Proteome of untreated Escherichia coli Ec775 TMN-selected variant biofilms [1-257 of 2574]

Biofilms of a rifampicin-resistant variant of the Escherichia coli isolate Ec775 were grown at 20 °C. The variant was recovered after a month of exposure to TMN, a cationic alkyl-triamine disinfectant. Such variants often carry mutations in lipopolysaccharide biosynthesis genes. The mature biofilms received a 24 h mock treatment without biocide, then whole cells were scraped off and lysed.

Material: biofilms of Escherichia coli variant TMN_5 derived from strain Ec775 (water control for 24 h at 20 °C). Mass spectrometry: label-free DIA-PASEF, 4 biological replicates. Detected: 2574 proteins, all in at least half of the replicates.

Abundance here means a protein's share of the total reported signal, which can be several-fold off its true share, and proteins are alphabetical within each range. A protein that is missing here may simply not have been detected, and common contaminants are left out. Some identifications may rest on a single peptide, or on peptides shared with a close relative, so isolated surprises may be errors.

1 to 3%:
  ompA [P0A910]

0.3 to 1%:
  adhE [P0A9Q7]
  aspA [P0AC38]
  atpA [P0ABB0]
  atpD [P0ABB4]
  cspA [P0A9X9]
  cspC [P0A9Y6]
  cspE [P0A972]
  dnaK [P0A6Y8]
  eno [P0A6P9]
  fbaA [P0AB71]
  frr [P0A805]
  fusA [P0A6M8]
  gadA [P69908]
  gapA [P0A9B2]
  gltI [P37902]
  gpmA [P62707]
  groEL [P0A6F5]
  hns [P0ACF8]
  hupA [P0ACF0]
  ihfB [P0A6Y1]
  kbp [P0ADE6]
  mdh [P61889]
  mglB [P0AEE5]
  ompC [P06996]
  ompX [P0A917]
  osmY [P0AFH8]
  pflB [P09373]
  pgk [P0A799]
  pnp [P05055]
  rplA [P0A7L0]
  rplB [P60422]
  rplC [P60438]
  rplD [P60723]
  rplE [P62399]
  rplF [P0AG55]
  rplI [P0A7R1]
  rplJ [P0A7J3]
  rplK [P0A7J7]
  rplL [P0A7K2]
  rplM [P0AA10]
  rplO [P02413]
  rplQ [P0AG44]
  rplS [P0A7K6]
  rplU [P0AG48]
  rplX [P60624]
  rplY [P68919]
  rpmB [P0A7M2]
  rpmD [P0AG51]
  rpmF [P0A7N4]
  rpoB [P0A8V2]
  rpoC [P0A8T7]
  rpsA [P0AG67]
  rpsB [P0A7V0]
  rpsC [P0A7V3]
  rpsD [P0A7V8]
  rpsE [P0A7W1]
  rpsF [P02358]
  rpsG [P02359]
  rpsI [P0A7X3]
  rpsJ [P0A7R5]
  rpsK [P0A7R9]
  rpsM [P0A7S9]
  rpsP [P0A7T3]
  rpsR [P0A7T7]
  rpsT [P0A7U7]
  rpsU [P68679]
  skp [P0AEU7]
  sra [P68191]
  tig [P0A850]
  tsf [P0A6P1]
  tufA/tufB [P0CE47]
  wrbA [P0A8G6]
  yahO [P75694]
  yjbJ [P68206]

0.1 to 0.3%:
  accB [P0ABD8]
  accC [P24182]
  aceA [P0A9G6]
  aceE [P0AFG8]
  aceF [P06959]
  ackA [P0A6A3]
  acpP [P0A6A8]
  adk [P69441]
  ahpC [P0AE08]
  arcA [P0A9Q1]
  asnS [P0A8M0]
  aspC [P00509]
  astC [P77581]
  bamB [P77774]
  bfr [P0ABD3]
  bipA [P0DTT0]
  cbpA [P36659]
  clpB [P63284]
  crr [P69783]
  cspG [P0A978]
  cydA [P0ABJ9]
  cysK [P0ABK5]
  dcrB [P0AEE1]
  deaD [P0A9P6]
  deoB [P0A6K6]
  deoC [P0A6L0]
  dppA [P23847]
  dps [P0ABT2]
  dsbA [P0AEG4]
  ecnB [P0ADB7]
  efp [P0A6N4]
  elaB [P0AEH5]
  fabB [P0A953]
  fabF [P0AAI5]
  fabH [P0A6R0]
  fabI [P0AEK4]
  fklB [P0A9L3]
  fkpA [P45523]
  fldA [P61949]
  fliC [P04949]
  fruA [P20966]
  fruB [P69811]
  fruK [P0AEW9]
  ftsH [P0AAI3]
  ftsZ [P0A9A6]
  fur [P0A9A9]
  gadC [P63235]
  galF [P0AAB6]
  galU [P0AEP3]
  glnB [P0A9Z1]
  glnH [P0AEQ3]
  gltA [P0ABH7]
  glyA [P0A825]
  gnd [P00350]
  gpt [P0A9M5]
  grcA [P68066]
  groES [P0A6F9]
  grpE [P09372]
  grxC [P0AC62]
  guaB [P0ADG7]
  hflC [P0ABC3]
  hfq [P0A6X3]
  hldD [P67910]
  hslU [P0A6H5]
  htpG [P0A6Z3]
  icd [P08200]
  ihfA [P0A6X7]
  infB [P0A705]
  infC [P0A707]
  kbl [P0AB77]
  kdsA [P0A715]
  lon [P0A9M0]
  lpdA [P0A9P0]
  lpp [P69776]
  lrp [P0ACJ0]
  luxS [P45578]
  lysS [P0A8N3]
  malE [P0AEX9]
  manX [P69797]
  manZ [P69805]
  maoP [P0ADN2]
  mreB [P0A9X4]
  ndk [P0A763]
  nfuA [P63020]
  nusA [P0AFF6]
  nusB [P0A780]
  ompF [P02931]
  oppA [P23843]
  patD [P77674]
  pckA [P22259]
  pepD [P15288]
  pfkA [P0A796]
  ppiB [P23869]
  proS [P16659]
  prs [P0A717]
  pta [P0A9M8]
  ptsI [P08839]
  purA [P0A7D4]
  purC [P0A7D7]
  purD [P15640]
  purH [P15639]
  pykA [P21599]
  pykF [P0AD61]
  pyrG [P0A7E5]
  qorA [P28304]
  rbsB [P02925]
  rho [P0AG30]
  ribB [P0A7J0]
  ridA [P0AF93]
  rplN [P0ADY3]
  rplP [P0ADY7]
  rplR [P0C018]
  rplV [P61175]
  rpmA [P0A7L8]
  rpmE [P0A7M9]
  rpmG [P0A7N9]
  rpoA [P0A7Z4]
  rpsH [P0A7W7]
  rpsL [P0A7S3]
  rpsN [P0AG59]
  rpsO [P0ADZ4]
  rpsS [P0A7U3]
  rraA [P0A8R0]
  rraB [P0AF90]
  sdhA [P0AC41]
  serS [P0A8L1]
  slyD [P0A9K9]
  sodB [P0AGD3]
  ssb [P0AGE0]
  sspA [P0ACA3]
  sucB [P0AFG6]
  sucC [P0A836]
  sucD [P0AGE9]
  suhB [P0ADG4]
  talB [P0A870]
  thrS [P0A8M3]
  tolB [P0A855]
  tpiA [P0A858]
  tpx [P0A862]
  trxA [P0AA25]
  udp [P12758]
  upp [P0A8F0]
  uspF [P37903]
  uspG [P39177]
  yaeH [P62768]
  ycaC [P21367]
  yccJ [P0AB14]
  yciO [P0AFR4]
  ydcL [P64451]
  ydcS [P76108]
  yeaG [P0ACY3]
  yebF [P33219]
  yfcZ [P0AD33]
  yfiF [P0AGJ5]
  ygiW [P0ADU5]
  yhbO [P45470]
  yhbY [P0AGK4]
  yiaF [P0ADK0]
  yihI [P0A8H6]
  yjdN [P16681]

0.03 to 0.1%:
  alaS [P00957]
  atpG [P0ABA6]
  bamC [P0A903]
  dkgA [Q46857]
  eda [P0A955]
  ettA [P0A9W3]
  glnA [P0A9C5]
  minD [P0AEZ3]
  msrA [P0A744]
  ppa [P0A7A9]
  ppsA [P23538]
  purF [P0AG16]
  purM [P08178]
  sdhB [P07014]
  surA [P0ABZ6]
  tcyJ [P0AEM9]
  tdh [P07913]
  uspE [P0AAC0]
  yahK [P75691]
  yajC [P0ADZ7]
  yajQ [P0A8E7]
  ydgH [P76177]

The most abundant proteins are those expected of a bacterial cell: outer membrane protein OmpA, elongation factor Tu, the nucleoid protein HU, glycolytic enzymes and many ribosomal proteins. Cold-shock proteins CspA, CspC and CspE rank high, in keeping with growth at 20 °C. The stationary-phase proteins OsmY and Sra also rank high, as expected in an aged biofilm.